Title: MBD domain-containing protein (A0A0R0K8M4), Glycine max

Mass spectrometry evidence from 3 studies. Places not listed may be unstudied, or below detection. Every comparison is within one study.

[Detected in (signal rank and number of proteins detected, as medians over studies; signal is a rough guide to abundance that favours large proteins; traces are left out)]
• leaf	rank 1500 of 7200 (1 study)
• seed	rank 1400 of 3500 (1 study)
• alternative protein food	rank 1900 of 4300 (1 study)